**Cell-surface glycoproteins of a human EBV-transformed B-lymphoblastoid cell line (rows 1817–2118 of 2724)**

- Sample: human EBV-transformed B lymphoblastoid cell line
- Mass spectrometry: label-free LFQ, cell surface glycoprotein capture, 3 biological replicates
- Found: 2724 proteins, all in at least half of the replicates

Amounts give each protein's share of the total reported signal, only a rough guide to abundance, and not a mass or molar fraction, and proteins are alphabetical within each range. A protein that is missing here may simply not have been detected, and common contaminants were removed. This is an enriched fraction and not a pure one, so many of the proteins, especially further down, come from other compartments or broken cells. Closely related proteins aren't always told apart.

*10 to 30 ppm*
gene,description,known_location
ABCB7,"Iron-sulfur clusters transporter ABCB7, mitochondrial",mitochondrion
ABHD16A,Phosphatidylserine lipase ABHD16A,membrane
ACSL5,Long-chain-fatty-acid--CoA ligase 5,mitochondrion and endoplasmic reticulum
ACSS1,"Acetyl-coenzyme A synthetase 2-like, mitochondrial",mitochondrion
ACTR1B,Beta-centractin,cytoplasm and cytoskeleton
ADGRA3,Adhesion G protein-coupled receptor A3,membrane
ADPGK,ADP-dependent glucokinase,secreted
AGPAT3,1-acyl-sn-glycerol-3-phosphate acyltransferase gamma,endoplasmic reticulum and nucleus
AKAP17A,A-kinase anchor protein 17A,nucleus
AP1B1,AP-1 complex subunit beta-1,Golgi and cytoplasmic vesicle
AP1G1,AP-1 complex subunit gamma-1,Golgi and cytoplasmic vesicle
APBB1IP,Amyloid beta A4 precursor protein-binding family B member 1-interacting protein,cell membrane and cell projection
APP,Amyloid-beta precursor protein,cell membrane and membrane
AQR,RNA helicase aquarius,nucleus and nucleoplasm
ARHGDIB,Rho GDP-dissociation inhibitor 2,cytoplasm and cytosol
ARID2,AT-rich interactive domain-containing protein 2,nucleus
ARMT1,Damage-control phosphatase ARMT1,
ARPC2,Actin-related protein 2/3 complex subunit 2,cytoplasm and cytoskeleton
ARPC3,Actin-related protein 2/3 complex subunit 3,cytoplasm and cytoskeleton
ATL2,Atlastin-2,endoplasmic reticulum
ATP6V1A,V-type proton ATPase catalytic subunit A,cytoplasm and cytosol
B3GNT2,"N-acetyllactosaminide beta-1,3-N-acetylglucosaminyltransferase 2",Golgi
B4GALT7,"Beta-1,4-galactosyltransferase 7",Golgi
BCAP31,B-cell receptor-associated protein 31,endoplasmic reticulum
BLK,Tyrosine-protein kinase Blk,cell membrane
BOP1,Ribosome biogenesis protein BOP1,nucleus and nucleolus
BPNT2,"Golgi-resident adenosine 3',5'-bisphosphate 3'-phosphatase",Golgi
BPTF,Nucleosome-remodeling factor subunit BPTF,cytoplasm and nucleus
BRIX1,Ribosome biogenesis protein BRX1 homolog,nucleus and nucleolus
BZW1,eIF5-mimic protein 2,
CADM2,Cell adhesion molecule 2,cell membrane and synapse
CAPZA2,F-actin-capping protein subunit alpha-2,
CAT,Catalase,peroxisome
CBX5,Chromobox protein homolog 5,nucleus and chromosome
CCR6,C-C chemokine receptor type 6,cell membrane and cell surface
CDC23,Cell division cycle protein 23 homolog,
CDIPT,CDP-diacylglycerol--inositol 3-phosphatidyltransferase,endoplasmic reticulum and cell membrane
CDS2,Phosphatidate cytidylyltransferase 2,endoplasmic reticulum
CELSR2,Cadherin EGF LAG seven-pass G-type receptor 2,cell membrane
CHD3,Chromodomain-helicase-DNA-binding protein 3,nucleus and pml body
CHTOP,Chromatin target of PRMT1 protein,nucleus and nucleolus
CLCC1,Chloride channel CLIC-like protein 1,endoplasmic reticulum
CNBP,CCHC-type zinc finger nucleic acid binding protein,nucleus and cytoplasm
CNPY3,Protein canopy homolog 3,endoplasmic reticulum
COIL,Coilin,nucleus and cajal body
CORO7,Coronin-7,Golgi and cytoplasmic vesicle
CPD,Carboxypeptidase D,cell membrane
CPSF1,Cleavage and polyadenylation specificity factor subunit 1,nucleus and nucleoplasm
CPSF2,Cleavage and polyadenylation specificity factor subunit 2,nucleus
CTNND1,Catenin delta-1,cell junction and adherens junction
DARS2,"Aspartate--tRNA ligase, mitochondrial",mitochondrion
DAZAP1,DAZ-associated protein 1,cytoplasm and nucleus
DCBLD2,"Discoidin, CUB and LCCL domain-containing protein 2",membrane
DDX27,Probable ATP-dependent RNA helicase DDX27,nucleus and nucleolus
DDX31,ATP-dependent DNA helicase DDX31,nucleus and nucleolus
DDX51,ATP-dependent RNA helicase DDX51,nucleus and nucleolus
DGKA,Diacylglycerol kinase alpha,cytoplasm and cytosol
DHRS7,Dehydrogenase/reductase SDR family member 7,endoplasmic reticulum
DMAC2,Distal membrane-arm assembly complex protein 2,mitochondrion
DNAJC10,DnaJ homolog subfamily C member 10,endoplasmic reticulum
DNM1L,Dynamin-1-like protein,cytoplasm and cytosol
DRG1,Developmentally-regulated GTP-binding protein 1,nucleus and cytoplasm
ECI1,"Enoyl-CoA delta isomerase 1, mitochondrial",mitochondrion
EIF2B1,Translation initiation factor eIF2B subunit alpha,cytoplasm and cytosol
EIF2B3,Translation initiation factor eIF2B subunit gamma,cytoplasm and cytosol
EIF2B5,Translation initiation factor eIF2B subunit epsilon,cytoplasm and cytosol
EIF2S1,Eukaryotic translation initiation factor 2 subunit 1,cytoplasm and stress granule
EIF3M,Eukaryotic translation initiation factor 3 subunit M,cytoplasm
EIF6,Eukaryotic translation initiation factor 6,cytoplasm and nucleus
ELOB,Elongin-B,nucleus
ERLIN1,Erlin-1,endoplasmic reticulum
EXOC1,Exocyst complex component 1,midbody and midbody ring
EXOC3,Exocyst complex component 3,cytoplasm and perinuclear region
EZR,Ezrin,apical cell membrane and cell projection
FAR1,Fatty acyl-CoA reductase 1,peroxisome
FBXO6,F-box only protein 6,cytoplasm
FIP1L1,Pre-mRNA 3'-end-processing factor FIP1,nucleus
FKBP5,Peptidyl-prolyl cis-trans isomerase FKBP5,cytoplasm and nucleus
FKBP8,Peptidyl-prolyl cis-trans isomerase FKBP8,mitochondrion
FNBP1,Formin-binding protein 1,cytoplasm and cytoskeleton
FPGS,"Folylpolyglutamate synthase, mitochondrial",mitochondrion and cytoplasm
FRYL,Protein furry homolog-like,
FUT8,"Alpha-(1,6)-fucosyltransferase",Golgi
GATD3,"Glutamine amidotransferase-like class 1 domain-containing protein 3, mitochondrial",mitochondrion
GET4,Golgi to ER traffic protein 4 homolog,cytoplasm and cytosol
GLIPR1,Glioma pathogenesis-related protein 1,membrane
GMDS,"GDP-mannose 4,6 dehydratase",
GMFG,Glia maturation factor gamma,
GMIP,GEM-interacting protein,
GMPPB,Mannose-1-phosphate guanylyltransferase catalytic subunit beta,cytoplasm
GPAA1,GPI-anchor transamidase component GPAA1,endoplasmic reticulum
GPR180,Integral membrane protein GPR180,membrane
GRPEL1,"GrpE protein homolog 1, mitochondrial",mitochondrion
GTF3C3,General transcription factor 3C polypeptide 3,nucleus
HABP2,Factor VII-activating protease,secreted
HDAC3,Histone deacetylase 3,nucleus and chromosome
HDHD5,Haloacid dehalogenase-like hydrolase domain-containing 5,
HEXB,Beta-hexosaminidase subunit beta,lysosome and cytoplasmic vesicle
HMGCL,"Hydroxymethylglutaryl-CoA lyase, mitochondrial",mitochondrion and peroxisome
HSPA13,Heat shock 70 kDa protein 13,microsome and endoplasmic reticulum
HTT,Huntingtin,cytoplasm and nucleus
HVCN1,Voltage-gated hydrogen channel 1,cell membrane and apical cell membrane
ICMT,Protein-S-isoprenylcysteine O-methyltransferase,endoplasmic reticulum
IGF2BP1,Insulin-like growth factor 2 mRNA-binding protein 1,nucleus and cytoplasm
IKBIP,Inhibitor of nuclear factor kappa-B kinase-interacting protein,endoplasmic reticulum
IKBKB,Inhibitor of nuclear factor kappa-B kinase subunit beta,cytoplasm and nucleus
IL12RB1,Interleukin-12 receptor subunit beta-1,membrane
IL21R,Interleukin-21 receptor,membrane
IL6ST,Interleukin-6 receptor subunit beta,cell membrane and secreted
INTS11,Integrator complex subunit 11,nucleus and cytoplasm
INTS3,Integrator complex subunit 3,nucleus and cytoplasm
INTS5,Integrator complex subunit 5,nucleus and cytoplasm
JAK1,Tyrosine-protein kinase JAK1,endomembrane system
KAT7,Histone acetyltransferase KAT7,nucleus and chromosome
KDELR2,ER lumen protein-retaining receptor 2,endoplasmic reticulum and Golgi
KDM2A,Lysine-specific demethylase 2A,nucleus and nucleoplasm
KIAA2013,Uncharacterized protein KIAA2013,membrane
KIDINS220,Kinase D-interacting substrate of 220 kDa,membrane and late endosome
KIF22,Kinesin-like protein KIF22,nucleus and cytoplasm
KNTC1,Kinetochore-associated protein 1,cytoplasm and nucleus
KSR1,Kinase suppressor of Ras 1,cytoplasm and membrane
L1CAM,Neural cell adhesion molecule L1,cell membrane and cell projection
LAMTOR1,Ragulator complex protein LAMTOR1,lysosome and late endosome membrane
LCLAT1,Lysocardiolipin acyltransferase 1,endoplasmic reticulum
LENG8,Leukocyte receptor cluster member 8,
LIMD2,LIM domain-containing protein 2,cytoplasm and nucleus
LMF2,Lipase maturation factor 2,endoplasmic reticulum
LRCH3,DISP complex protein LRCH3,cytoplasm
LSM12,Protein LSM12,cytoplasm
LSP1,Lymphocyte-specific protein 1,cell membrane
MAPRE2,Microtubule-associated protein RP/EB family member 2,cytoplasm and cytoskeleton
MDC1,Mediator of DNA damage checkpoint protein 1,nucleus and chromosome
MED23,Mediator of RNA polymerase II transcription subunit 23,nucleus
MESD,LRP chaperone MESD,endoplasmic reticulum
METTL13,eEF1A lysine and N-terminal methyltransferase,cytoplasm and nucleus
MGAT5,"Alpha-1,6-mannosylglycoprotein 6-beta-N-acetylglucosaminyltransferase A",Golgi and secreted
MKRN2,E3 ubiquitin-protein ligase makorin-2,cytoplasm and nucleus
MON2,Protein MON2 homolog,early endosome membrane
MPC2,Mitochondrial pyruvate carrier 2,mitochondrion
MRE11,Double-strand break repair protein MRE11,nucleus and chromosome
MRPL14,Large ribosomal subunit protein uL14m,mitochondrion
MRPL17,Large ribosomal subunit protein bL17m,mitochondrion
MRPL18,Large ribosomal subunit protein uL18m,mitochondrion
MRPL20,Large ribosomal subunit protein bL20m,mitochondrion
MRPL27,Large ribosomal subunit protein bL27m,mitochondrion
MRPL45,Large ribosomal subunit protein mL45,mitochondrion
MRPL48,Large ribosomal subunit protein mL48,mitochondrion
MRPS11,Small ribosomal subunit protein uS11m,mitochondrion
MSTO1,Protein misato homolog 1,mitochondrion and cytoplasm
MT-ATP8,ATP synthase F(0) complex subunit 8,mitochondrion
MTG1,Mitochondrial ribosome-associated GTPase 1,mitochondrion
MTHFD2,"Bifunctional methylenetetrahydrofolate dehydrogenase/cyclohydrolase, mitochondrial",mitochondrion
MTOR,Serine/threonine-protein kinase mTOR,lysosome and endoplasmic reticulum
MTX2,Metaxin-2,mitochondrion
MYADM,Myeloid-associated differentiation marker,membrane
MYO6,Unconventional myosin-VI,Golgi and nucleus
MZB1,Marginal zone B- and B1-cell-specific protein,endoplasmic reticulum and secreted
NAA15,"N-alpha-acetyltransferase 15, NatA auxiliary subunit",cytoplasm and nucleus
NARS1,"Asparagine--tRNA ligase, cytoplasmic",cytoplasm
NASP,Nuclear autoantigenic sperm protein,cytoplasm and nucleus
NCAPG2,Condensin-2 complex subunit G2,nucleus
NCF2,Neutrophil cytosol factor 2,cytoplasm
NFKB1,Nuclear factor NF-kappa-B p105 subunit,cytoplasm and nucleus
NKAP,NF-kappa-B-activating protein,nucleus
NKTR,NK-tumor recognition protein,cell membrane
NOP14,Nucleolar protein 14,nucleus and nucleolus
NPM3,Nucleoplasmin-3,nucleus and nucleolus
NRAS/HRAS,GTPase NRas,cell membrane and Golgi
NUP88,Nuclear pore complex protein Nup88,nucleus and nuclear pore complex
OAT,"Ornithine aminotransferase, mitochondrial",mitochondrion
ORC3,Origin recognition complex subunit 3,nucleus and chromosome
OS9,Protein OS-9,endoplasmic reticulum
OSBP,Oxysterol-binding protein 1,cytoplasm and cytosol
PCYOX1L,Prenylcysteine oxidase 1-like,secreted
PDIA5,Protein disulfide-isomerase A5,endoplasmic reticulum
PDLIM7,PDZ and LIM domain protein 7,cytoplasm and cytoskeleton
PHIP,PH-interacting protein,nucleus
PLEK,Pleckstrin,
PLRG1,Pleiotropic regulator 1,nucleus
PMM2,Phosphomannomutase 2,cytoplasm
PNPLA6,Patatin-like phospholipase domain-containing protein 6,endoplasmic reticulum
PNPT1,"Polyribonucleotide nucleotidyltransferase 1, mitochondrial",cytoplasm and mitochondrion
POFUT1,GDP-fucose protein O-fucosyltransferase 1,endoplasmic reticulum
POLR1B,DNA-directed RNA polymerase I subunit RPA2,nucleus and nucleolus
POLR1E,DNA-directed RNA polymerase I subunit RPA49,nucleus and nucleolus
PPM1G,Protein phosphatase 1G,cytoplasm and membrane
PRCP,Lysosomal Pro-X carboxypeptidase,lysosome
PRKAA1,5'-AMP-activated protein kinase catalytic subunit alpha-1,cytoplasm and nucleus
PRKAG1,5'-AMP-activated protein kinase subunit gamma-1,
PRPS2,Ribose-phosphate pyrophosphokinase 2,
PSMA4,Proteasome subunit alpha type-4,cytoplasm and nucleus
PSMA6,Proteasome subunit alpha type-6,cytoplasm and nucleus
PSMA7,Proteasome subunit alpha type-7,cytoplasm and nucleus
PSMB8,Proteasome subunit beta type-8,cytoplasm and nucleus
PSMD10,26S proteasome non-ATPase regulatory subunit 10,cytoplasm and nucleus
PSPC1,Paraspeckle component 1,nucleus and nucleolus
PTGES3,Prostaglandin E synthase 3,cytoplasm
PTPMT1,Phosphatidylglycerophosphatase and protein-tyrosine phosphatase 1,mitochondrion
PTTG1IP,Pituitary tumor-transforming gene 1 protein-interacting protein,membrane and cytoplasm
QRICH1,Transcriptional regulator QRICH1,nucleus and cytoplasm
RAB35,Ras-related protein Rab-35,cell membrane and membrane
RAB3GAP1,Rab3 GTPase-activating protein catalytic subunit,cytoplasm and endoplasmic reticulum
RAF1,RAF proto-oncogene serine/threonine-protein kinase,cytoplasm and cell membrane
RANBP1,Ran-specific GTPase-activating protein,
RANGAP1,Ran GTPase-activating protein 1,cytoplasm and nucleus
RBBP7,Histone-binding protein RBBP7,nucleus
RBM22,Pre-mRNA-splicing factor RBM22,nucleus and cytoplasm
RBM5,RNA-binding protein 5,nucleus
RDH11,Retinol dehydrogenase 11,endoplasmic reticulum
REPIN1,DNA-binding protein REPIN1,nucleus and cytoplasm
RFT1,Man(5)GlcNAc(2)-PP-dolichol translocation protein RFT1,endoplasmic reticulum
RNH1,Ribonuclease inhibitor,cytoplasm and nucleus
RPP30,Ribonuclease P protein subunit p30,nucleus and nucleolus
RRAS2,Ras-related protein R-Ras2,cell membrane and Golgi
RTN3,Reticulon-3,endoplasmic reticulum and Golgi
RTRAF,"RNA transcription, translation and transport factor protein",nucleus and cytoplasm
S100A9,Protein S100-A9,secreted and cytoplasm
SAAL1,Protein SAAL1,nucleus
SACM1L,Phosphatidylinositol-3-phosphatase SAC1,endoplasmic reticulum and Golgi
SAE1,SUMO-activating enzyme subunit 1,nucleus
SAP18,Histone deacetylase complex subunit SAP18,nucleus and cytoplasm
SDHC,"Succinate dehydrogenase cytochrome b560 subunit, mitochondrial",mitochondrion
SEC61B,Protein transport protein Sec61 subunit beta,endoplasmic reticulum
SEC62,Translocation protein SEC62,endoplasmic reticulum
SEMA4B,Semaphorin-4B,membrane
SF1,Splicing factor 1,nucleus
SF3B4,Splicing factor 3B subunit 4,nucleus
SLC25A24,Mitochondrial adenyl nucleotide antiporter SLC25A24,mitochondrion
SLC25A32,Solute carrier family 25 member 32,mitochondrion
SLC35B2,Adenosine 3'-phospho 5'-phosphosulfate transporter 1,Golgi
SLC35E1,Solute carrier family 35 member E1,membrane
SLC6A9,Sodium- and chloride-dependent glycine transporter 1,cell membrane
SLFN5,Schlafen family member 5,
SLIRP,"SRA stem-loop-interacting RNA-binding protein, mitochondrial",mitochondrion and nucleus
SMC5,Structural maintenance of chromosomes protein 5,nucleus and chromosome
SNRPC,U1 small nuclear ribonucleoprotein C,nucleus
SNW1,SNW domain-containing protein 1,nucleus
SOAT1,Sterol O-acyltransferase 1,endoplasmic reticulum
SRRT,Serrate RNA effector molecule homolog,nucleus and nucleoplasm
SRSF1,Serine/arginine-rich splicing factor 1,cytoplasm and nucleus
SSBP1,"Single-stranded DNA-binding protein, mitochondrial",mitochondrion
STARD3NL,STARD3 N-terminal-like protein,late endosome membrane
STAT3,Signal transducer and activator of transcription 3,cytoplasm and nucleus
STIM1,Stromal interaction molecule 1,cell membrane and endoplasmic reticulum
STK10,Serine/threonine-protein kinase 10,cell membrane
STK17B,Serine/threonine-protein kinase 17B,nucleus and cell membrane
STK38L,Serine/threonine-protein kinase 38-like,cytoplasm and cytoskeleton
SUSD3,Sushi domain-containing protein 3,cell membrane
SUZ12,Polycomb protein SUZ12,nucleus
SYK,Tyrosine-protein kinase SYK,cell membrane and cytoplasm
SYMPK,Symplekin,cytoplasm and cytoskeleton
SYNE3,Nesprin-3,nucleus and rough endoplasmic reticulum
TBC1D5,TBC1 domain family member 5,endosome membrane and cytoplasmic vesicle
TBL1XR1,F-box-like/WD repeat-containing protein TBL1XR1,nucleus
TBL2,Transducin beta-like protein 2,
TCERG1,Transcription elongation regulator 1,nucleus
TCIRG1,V-type proton ATPase 116 kDa subunit a 3,membrane
TFB1M,"Dimethyladenosine transferase 1, mitochondrial",mitochondrion
TFIP11,Tuftelin-interacting protein 11,cytoplasm and nucleus
TKT,Transketolase,
TM9SF1,Transmembrane 9 superfamily member 1,lysosome and cytoplasmic vesicle
TMED1,Transmembrane emp24 domain-containing protein 1,cell membrane and endoplasmic reticulum
TMEM117,Transmembrane protein 117,cell membrane
TMEM132A,Transmembrane protein 132A,Golgi and endoplasmic reticulum
TMEM167A,Protein kish-A,Golgi
TMEM209,Transmembrane protein 209,membrane and nucleus
TMEM263,Transmembrane protein 263,membrane
TMEM43,Transmembrane protein 43,endoplasmic reticulum and nucleus
TMEM87A,Transmembrane protein 87A,cell membrane and Golgi
TNFRSF18,Tumor necrosis factor receptor superfamily member 18,cell membrane and secreted
TOR4A,Torsin-4A,membrane
TP53BP1,TP53-binding protein 1,nucleus and chromosome
TRA2B,Transformer-2 protein homolog beta,nucleus
TRNT1,"CCA tRNA nucleotidyltransferase 1, mitochondrial",mitochondrion and cytoplasm
TSFM,"Elongation factor Ts, mitochondrial",mitochondrion
TST,Thiosulfate sulfurtransferase,mitochondrion
TTC27,Tetratricopeptide repeat protein 27,
UCK2,Uridine-cytidine kinase 2,
UPF2,Regulator of nonsense transcripts 2,cytoplasm and perinuclear region
URB2,Unhealthy ribosome biogenesis protein 2 homolog,nucleus and nucleolus
USP10,Ubiquitin carboxyl-terminal hydrolase 10,cytoplasm and nucleus
USP36,Ubiquitin carboxyl-terminal hydrolase 36,nucleus and nucleolus
VAPB,Vesicle-associated membrane protein-associated protein B/C,endoplasmic reticulum
VARS2,"Valine--tRNA ligase, mitochondrial",mitochondrion
WASHC5,WASH complex subunit 5,cytoplasm and cytosol
WDHD1,WD repeat and HMG-box DNA-binding protein 1,nucleus and nucleoplasm
WDR3,WD repeat-containing protein 3,nucleus and nucleolus
WDR33,pre-mRNA 3' end processing protein WDR33,nucleus
WDR36,WD repeat-containing protein 36,nucleus and nucleolus
WDR43,WD repeat-containing protein 43,nucleus and nucleolus
WDR75,WD repeat-containing protein 75,nucleus and nucleolus
WDR82,WD repeat-containing protein 82,nucleus and chromosome
YBX1,Y-box-binding protein 1,cytoplasm and nucleus
YIF1A,Protein YIF1A,endoplasmic reticulum and Golgi
YME1L1,ATP-dependent zinc metalloprotease YME1L1,mitochondrion
YWHAB,14-3-3 protein beta/alpha,cytoplasm and melanosome
ZC3H4,Zinc finger CCCH domain-containing protein 4,chromosome
ZCCHC8,Zinc finger CCHC domain-containing protein 8,nucleus and nucleoplasm
ZMYM3,Zinc finger MYM-type protein 3,nucleus
ZMYM4,Zinc finger MYM-type protein 4,
ZNF24,Zinc finger protein 24,nucleus
ZNF622,Cytoplasmic 60S subunit biogenesis factor ZNF622,cytoplasm and nucleus